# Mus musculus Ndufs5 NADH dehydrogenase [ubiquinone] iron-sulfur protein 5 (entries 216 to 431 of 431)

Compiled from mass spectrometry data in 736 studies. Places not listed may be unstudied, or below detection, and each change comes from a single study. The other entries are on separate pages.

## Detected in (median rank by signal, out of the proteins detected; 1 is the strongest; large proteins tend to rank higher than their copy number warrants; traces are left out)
hippocampal graft (Homo sapiens with Mus musculus); #2800 of 7600 (1 study)
head; #2500 of 5800 (1 study)
aortic root; #1600 of 2400 (1 study)
activated splenocytes; #2400 of 5000 (1 study)
blood myeloid cells; #2600 of 6000 (1 study)
spermatocytes; #2800 of 7000 (1 study)
pancreatic cancer organoids; #2400 of 5100 (1 study)
skin fibroblasts; #2500 of 5400 (1 study)
lung tumor; #2400 of 5000 (2 studies, 2400 to 2500)
naive CD4+ T cells; #2000 of 3500 (2 studies, 1900 to 2200)
blood basophils; #2100 of 3700 (1 study)
1-cell embryo; #1700 of 2500 (1 study)
BMA3.1A7 cells; #2600 of 5500 (1 study)
calvaria; #2400 of 4600 (1 study)
bEnd.3 cells; #2600 of 5300 (2 studies, 2300 to 2900)
MH22a cells; #2900 of 6300 (1 study)
late 1-cell embryo; #2600 of 5200 (2 studies, 2400 to 2800)
cortical neurons (Mus musculus with West Nile virus); #2500 of 4800 (1 study)
T-cell blasts; #2400 of 4100 (1 study)
embryonic stem cells; #2600 of 4900 (22 studies, middle half 1800 to 3000)
activated B cells; #3300 of 7800 (2 studies, 3000 to 3600)
lung neutrophils; #2300 of 3800 (1 study)
AML cells; #2800 of 5600 (1 study)
MutuDC cells; #3000 of 6400 (1 study)
lineage-negative bone marrow cells; #2400 of 4000 (1 study)
GT1-7 cells; #2300 of 3700 (1 study)
late 2-cell embryo; #2700 of 5200 (2 studies, 2600 to 2800)
retinal progenitor cells; #2600 of 4700 (1 study)
immortalized macrophages; #2600 of 4900 (1 study)
peritoneal mast cells; #2600 of 4700 (1 study)
liver sinusoidal endothelial cells; #3100 of 6500 (1 study)
embryo; #2900 of 5400 (2 studies, 2400 to 3300)
lung fibroblasts; #3300 of 7100 (1 study)
Hepa 1-6 cells; #3400 of 7800 (1 study)
MII oocytes; #2800 of 5200 (2 studies, 2700 to 3000)
CGR8 cells; #3100 of 6000 (1 study)
Th2 cells; #3400 of 7200 (2 studies, 3300 to 3500)
kidney glomerulus; #3800 of 8800 (1 study)
LM3 cells; #3100 of 5800 (1 study)
naive CD8+ T cells; #2700 of 4300 (1 study)
CLU177 cells; #2700 of 4100 (1 study)
blastocyst; #3000 of 5200 (2 studies, 2600 to 3400)
gastruloids; #3100 of 5000 (1 study)
cytotoxic T cells; #3600 of 6700 (4 studies, 2900 to 4300)
LLC cells; #3200 of 5500 (1 study)
lung adenocarcinoma cells; #3300 of 5500 (1 study)
embryo head; #3900 of 7400 (1 study)
N9 microglia; #3700 of 6300 (1 study)
natural killer cells; #3200 of 4600 (1 study)
glomeruli; #4700 of 9700 (1 study)
cortical astrocytes; #4000 of 6500 (1 study)
B16 cells; #3700 of 5600 (1 study)
E0771 cells; #4100 of 6000 (1 study)
bone marrow inflammatory monocytes; #4400 of 6700 (1 study)
lymph node T cells; #4500 of 7000 (1 study)
Th17 cells; #4200 of 6000 (1 study)
ML-1 cells; #4800 of 7000 (1 study)

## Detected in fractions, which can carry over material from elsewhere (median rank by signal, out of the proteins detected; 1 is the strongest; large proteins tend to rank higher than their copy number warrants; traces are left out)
heart, membranes; #130 of 3800 (2 studies, 68 to 200)
brain, peptide fraction (molecular weight cut-off filtrate); #69 of 630 (1 study)
heart, mitochondria; #110 of 890 (15 studies, middle half 83 to 140)
striatum, synaptic membranes; #200 of 2700 (2 studies, 190 to 210)
kidney, nuclear extract; #360 of 7200 (1 study)
cortical neuron soma, soma; #330 of 5800 (1 study)
skeletal muscle, mitochondria; #110 of 680 (2 studies, 87 to 140)
brown adipose tissue, mitochondria; #160 of 1100 (7 studies, 150 to 440)
striatum, synaptic mitochondria; #170 of 1000 (1 study)
brain, mitochondrial-derived vesicles; #94 of 330 (1 study)
kidney tubular epithelial cells, mitochondria; #190 of 1400 (1 study)
pancreas, peptide fraction (molecular weight cut-off filtrate); #130 of 510 (1 study)
striatum, synaptosomes; #500 of 7800 (1 study)
brain, mitochondria; #270 of 2400 (3 studies, 88 to 380)
primary hepatocytes, culture medium; #300 of 2900 (1 study)
neocortex, polysomes; #270 of 2000 (1 study)
heart, integral membranes; #200 of 1100 (1 study)
kidney, mitochondria; #220 of 1100 (2 studies, 210 to 240)
cerebellum, synaptic membranes; #400 of 3000 (1 study)
kidney, extracted fraction; #360 of 2300 (1 study)
brain, extracellular vesicles; #280 of 1300 (1 study)
kidney, integral membranes; #330 of 1700 (1 study)
skeletal muscle, myofibrillar fraction; #260 of 1100 (1 study)
adipocytes, extracellular vesicles; #340 of 1800 (1 study)
prefrontal cortex, synaptic membranes; #460 of 3100 (1 study)
liver, membranes; #500 of 3500 (1 study)
liver, mitochondria; #380 of 2000 (5 studies, 94 to 490)
cerebral cortex, synaptosomes; #780 of 8100 (1 study)
brown adipocytes, mitochondria; #500 of 3200 (1 study)
skeletal muscle, integral membranes; #290 of 1100 (1 study)
cortical neuron neurites, neurites; #600 of 4500 (1 study)
GT1-7 cells, mitochondria; #520 of 3400 (1 study)
hippocampus, synaptosomes; #570 of 4000 (4 studies, 350 to 900)
inferior colliculus, synaptosome-enriched P2 fraction; #660 of 4700 (1 study)
synaptosomes; #470 of 2300 (2 studies)
brain, synaptoneurosomes; #670 of 4300 (1 study)
gastrocnemius muscle, soluble fraction; #680 of 4300 (1 study)
GT1-7 cells, light organelle pellet; #620 of 3500 (1 study)
frontal cortex, synaptosomes; #600 of 3000 (1 study)
brain microvessels, microvascular fragments; #1100 of 9100 (1 study)
liver, nuclear extract; #910 of 6500 (1 study)
hippocampus, synaptic membranes; #610 of 2900 (1 study)
bone marrow, membranes; #1100 of 8500 (1 study)
heart, decellularized extracellular matrix; #590 of 2600 (1 study)
brain, myelin; #470 of 1600 (1 study)
brain, synaptosomes; #530 of 1800 (1 study)
liver, cytoplasm; #1000 of 6600 (1 study)
neocortex, 80S ribosomes; #620 of 2200 (1 study)
skeletal muscle, soluble fraction; #740 of 3100 (1 study)
hippocampus, P2 membrane fraction; #770 of 2900 (1 study)
embryonic stem cells, nucleus; #1200 of 6700 (1 study)
brain, membranes; #880 of 3400 (3 studies, 160 to 1100)
brain and spinal cord, myelin; #1000 of 4400 (1 study)
gonadal white adipocytes, culture medium; #1400 of 6900 (1 study)
C2C12 cells, nucleus; #1400 of 5800 (1 study)
cerebral cortex, synaptoneurosomes; #1300 of 5500 (2 studies, 430 to 2300)
lung, nuclear extract; #1800 of 7400 (1 study)

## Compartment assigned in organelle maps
mitochondrion; cortical neurons, liver, E14TG2a cells

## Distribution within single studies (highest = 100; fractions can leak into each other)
heart mitochondria 100, brown adipose tissue mitochondria 28, kidney mitochondria 27, liver mitochondria 21
right ventricle 100, left ventricle 52, left atrium 33, right atrium 28
heart 100, telencephalon 51, skeletal muscle 51, liver 47, down to spleen 25
kidney 100, brain 47, liver 30
kidney 100, lung 10, thymus 6, spleen 4
skeletal muscle 100, muscle-tendon junction 77, tendon 22
kidney 100, brain 66, liver 53
heart 100, skeletal muscle 32, brain 26, kidney 22, down to lung 2
dorsal spinal cord 100, dorsal root ganglion 33, sciatic nerve 14, paw skin 14
fractions of 4T1 cells: 2800 g pellet 100, motile vesicles 99, blebbisomes 87, large extracellular vesicles 17, down to small extracellular vesicles 1

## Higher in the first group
biceps femoris muscle of young mice; voluntary wheel running vs sedentary, male mice at ZT4: 1.6-fold (n=3)
brain of C57BL/6J mice; 4 weeks vs 1 week of age: 2.8-fold (n=9)
brown adipose tissue of mice; 12 weeks high-fat diet vs chow diet, in wild type: 1.7-fold (n=4)
C2C12 mouse myoblast cells; Zbed6 knockout vs wild type: 2.2-fold
cerebellar synaptosomes of postnatal day 14 mice; Cstb knockout vs wild type: 2.5-fold (n=5)
mouse embryonic fibroblasts and early iPSC colonies during reprogramming with Yamanaka factors; CYLD-deficient vs wild-type, day 3 of reprogramming: 4.9-fold (n=3)
mouse embryonic fibroblasts and early iPSC colonies during reprogramming with Yamanaka factors; CYLD-deficient vs wild-type, day 4 of reprogramming: 2.4-fold (n=3)
forepaws of mice; RDEB vs wild type, 3-4 weeks old: 2.5-fold (n=3)
J774.2 mouse macrophage cells; Mycobacterium tuberculosis infection (MOI 5, 24 h) vs uninfected: 1.5-fold (n=3)
kidney of C57BL/6J mice; 4 weeks vs 1 week of age: 3-fold (n=10)
cultured primary mouse mast cells; IgE and IL-33 vs untreated: 1.7-fold (n=4)
mouse embryonic fibroblast (MEF) cells; osmotic stress (sucrose 450 mosm/L, 24 h) vs control medium, both mock transfected: 2.5-fold (n=5)
sorted male germ cells from mouse testis; zygotene vs leptotene spermatocytes: 1.9-fold (n=3)
subcutaneous white adipose tissue of male C57BL/6J mice; cold (5 °C) vs thermoneutral (30 °C), 3 weeks: 3.9-fold (n=5)

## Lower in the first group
adipocyte-derived extracellular vesicles from epididymal white adipose tissue of male C57BL/6J mice, isolated by ultracentrifugation; obese vs lean mice, ultracentrifugation-isolated AdEVs: 1.7-fold (n=4)
B cells purified from lymph nodes of adult C57BL/6 mice; anti-IgM + anti-CD40 (40 h) vs naive: 1.7-fold (n=3)
B cells purified from lymph nodes of adult C57BL/6 mice; anti-IgM + anti-CD40 + IL-4 (40 h) vs naive: 1.7-fold (n=3)
B cells purified from lymph nodes of adult C57BL/6 mice; anti-IgM + IL-4 (40 h) vs naive: 1.8-fold (n=3)
single pre-implantation mouse embryos; FOXO inhibitor vs none, both under mTOR inhibitor for 5 days: 1.6-fold (n=4)
brown adipose tissue of adult mice; germline Ucp1 knockout vs wild type: 2-fold (n=8)
C2C12 mouse myotubes; sorafenib vs DMSO: 4.8-fold (n=3)
CD8+ T cells from wild-type mice; CD3/CD28 stimulation for 48 h vs not stimulated, Foxk1 knockout: 1.8-fold (n=4)
cerebellum of adult mice; insulin glargine vs vehicle, in Atm knockout: 1.8-fold (n=3)
EpCAM+ colonic epithelial cells sorted from distal colon of C57BL/6 mice; wild-type C. rodentium-attached cells (6 dpi) vs uninfected: 1.6-fold (n=3)
EpCAM+ colonic epithelial cells sorted from distal colon of C57BL/6 mice; CRM12 C. rodentium-attached cells (6 dpi) vs uninfected: 1.5-fold (n=3)
in vitro activated cytotoxic T lymphocytes from mouse, maintained in IL-2; Usp30 knockout vs wild type, IL-2 maintained: 3.7-fold (n=4)
in vitro activated cytotoxic T lymphocytes from mouse, maintained in IL-2; Usp30 knockout vs wild type, both restimulated with anti-CD3 for 4.5 h: 3.2-fold (n=4)
in vitro activated cytotoxic T lymphocytes from mouse, maintained in IL-2; Usp30 knockout vs wild type, both restimulated with anti-CD3 for 4.5 h plus cycloheximide: 3.7-fold (n=4)
mouse embryonic fibroblasts and early iPSC colonies during reprogramming with Yamanaka factors; day 3 vs day 0 of reprogramming, wild-type: 7-fold (n=3)
mouse embryonic fibroblasts and early iPSC colonies during reprogramming with Yamanaka factors; day 3 vs day 0 of reprogramming, CYLD-deficient: 1.6-fold (n=3)
immortalized mouse embryonic fibroblasts; Clpp knockout plus Lonp1 knockdown vs control: 1.6-fold (n=3)
mouse embryonic fibroblasts; 1.5 mM IMT (48 h) vs untreated control: 2.3-fold (n=4)
mouse E14Tg2a embryonic stem cells; 2iL to serum/LIF for 7 days vs 2iL: 1.7-fold (n=3)
female 1.8 XX mouse embryonic stem cells; Klhl13 and Dusp9 heterozygous deletion vs XX wild type: 1.6-fold (n=6)
ultrapure mitochondria isolated from hearts of 11-week-old mice; Ssbp1 knockout vs control: 5.1-fold (n=5)
ultrapure mitochondria isolated from hearts of 17-week-old mice; Ssbp1 knockout vs control: 12-fold (n=5)
heart tissue of mice; heterozygous Chchd10 mutant knock-in vs wild type: 2-fold (n=4)
Percoll-purified mitochondria from hearts of mice; Polrmt knockout vs control: 6.3-fold (n=9)
Percoll-purified mitochondria from hearts of mice; Tfam knockout vs control: 9.4-fold (n=2)
Percoll-purified mitochondria from hearts of mice; Mterf4 knockout vs control: 29-fold (n=4)
Percoll-purified mitochondria from hearts of mice; Lrpprc knockout vs control: 2.5-fold (n=3); this study has 2 more such comparisons
Percoll-purified heart mitochondria of 12-week-old C57BL/6N mice; Slirp knockout vs wild type: 1.6-fold (n=5)
heart tissue of mice; Barth syndrome model vs wild type, both given solvent: 2.1-fold (n=3)
heart of mice fed regular chow or nicotinamide riboside chow; Taz knockout vs wild type, both on regular chow: 3.7-fold (n=6)
left ventricular heart tissue of mice with cardiomyocyte-selective Rhot1/2 deletion or controls; cardiomyocyte Rhot1/2 knockout vs control, at 4 weeks of age: 1.5-fold (n=6)
neutrophils differentiated from mouse Hoxb8 cells for 4 days vs mouse Hoxb8 cell-derived progenitors, before differentiation; day 4 neutrophils vs day 0 progenitors, control cells: 5.5-fold (n=3)
immortalized adult-derived mouse microglial (IMG) cells; LPS (24 h) vs untreated, in wild type cells: 1.8-fold (n=3)
immortalized adult-derived mouse microglial (IMG) cells; LPS (24 h) vs untreated, in Kdm5b knockout cells: 1.7-fold (n=3)
intestinal epithelial cells isolated from the colon of mice; wild-type Citrobacter rodentium infection vs uninfected: 1.3-fold (n=2)
kidney of adult mice; unilateral ureteral obstruction vs sham operation: 4.5-fold (n=5)
mouse kidney medullary (KM) cells; ethanol vs untreated, in wild-type cells: 2.8-fold (n=3)
whole lenses of postnatal day 30 C57BL/6J mice vs whole lenses of postnatal day 1 C57BL/6J mice; postnatal day 30 vs postnatal day 1, wild type: 1.6-fold (n=3)
mitochondria isolated from liver of adult C3H/HeJ mice; DEN-induced tumor vs saline-treated liver: 1.6-fold (n=8)
mitochondria isolated from liver of adult C3H/HeJ mice; DEN-induced tumor vs nontumor tissue of DEN-treated mice: 2.2-fold (n=9)
liver tissue of adult male C57BL/6N mice on a chow diet; IMT vs vehicle, both on a chow diet: 3-fold (n=3)
liver tissue of adult male C57BL/6N mice on a high-fat diet; IMT vs vehicle, both on a high-fat diet: 3.4-fold (n=3)
ultrapure mitochondria isolated from liver of adult male C57BL/6N mice on a chow diet; IMT vs vehicle, both on a chow diet: 3-fold (n=3)
ultrapure mitochondria isolated from liver of adult male C57BL/6N mice on a high-fat diet; IMT vs vehicle, both on a high-fat diet: 3.7-fold (n=3)
liver of adult male C57BL/6J mice; high-fat diet alternating with ketogenic diet vs high-fat diet alone: 1.7-fold (n=2)
peptidisc membrane protein library from liver of mice; high-fat diet with ethanol in drinking water vs untreated: 2.4-fold (n=3)
liver of mice; liver-specific Lonp1 knockout vs wild type: 4.4-fold (n=3)
cytoplasmic fraction of livers from 3-month-old C57BL/6 mice; hepatocyte-specific Atg7 knockout vs control: 1.7-fold
mouse macrophages in culture; Neisseria OMVs (50 µg/mL, 24 h) vs PBS: 2.4-fold (n=3)
YFP-high sorted Purkinje neurons of mice; Mfn2 knockout vs control, at 8 weeks: 1.9-fold (n=3)
right ventricle of mice; Pkp2 conditional knockout vs control: 2.1-fold (n=5)
striatum of 30-week-old male mice; PolgA mtDNA mutator vs wild type, both sedentary: 1.4-fold (n=4)
synaptic membrane fraction from striatum of mice; glutamatergic neuron-specific Fbxo7 knockout vs wild type: 1.6-fold (n=3)
subcutaneous white adipose tissue of adult male C57BL/6 mice; high-fat diet in low responders vs control diet: 2.8-fold (n=5)
superior mesenteric artery of 14-week-old mice; smooth muscle-specific LRP1 knockout vs wild type: 2-fold (n=4)
murine T cells; hypoxia vs normoxia, wild type: 2.2-fold (n=4)

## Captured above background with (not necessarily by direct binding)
antibody-guided proximity-labeling pull-downs from mouse RAW264.7 macrophage cells; SSBP1 antibody vs PABPC1 antibody: 2.8-fold (n=3)

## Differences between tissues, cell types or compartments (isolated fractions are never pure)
extracellular vesicles from mouse 4T1 breast cancer cells; MoVes vs small EVs: 120-fold higher (n=3)
extracellular vesicles from mouse 4T1 breast cancer cells; MoVes vs large EVs: 4.8-fold higher (n=3)
Mus musculus brain; MDVs vs parental mitochondria, PINK1 wild-type: 3.3-fold higher (n=3)
Mus musculus brain; MDVs vs parental mitochondria, PINK1 knockout: 3.3-fold higher (n=3)
Mus musculus; dorsal spinal cord vs dorsal root ganglia: 3.1-fold higher (n=6)
Mus musculus mitochondria; heart vs brown adipose tissue: 3.8-fold higher (n=5)
Mus musculus; heart vs skeletal muscle: 1.9-fold higher (n=4)
Mus musculus; kidney vs brain: 2.1-fold higher (n=2)
Mus musculus; kidney vs brain: 1.5-fold higher (n=2)
Mus musculus nuclear extract; kidney vs liver, ZT4: 2.8-fold higher (n=3)
Mus musculus nuclear extract; kidney vs liver, ZT7: 4.7-fold higher (n=3)
heart tissue of mice; left atrium vs left ventricle: 1.6-fold lower (n=3)
Mus musculus mitochondria; liver vs heart: 4.8-fold lower (n=5)
Mus musculus; lung vs kidney: 11-fold lower (n=3)
Mus musculus membranes; lung vs liver: 2.9-fold lower (n=3)
Mus musculus nuclear extract; lung vs liver, ZT7: 1.8-fold higher (n=3)
mouse neural stem cells; nucleus vs whole cell input: 1.6-fold lower (n=4)
Mus musculus; pDC vs cDC2: 2-fold higher (n=4)
Mus musculus; outer nuclear layer vs photoreceptor segments, in control mice: 7.9-fold lower (n=6)
heart tissue of mice; right atrium vs right ventricle: 3.5-fold lower (n=3)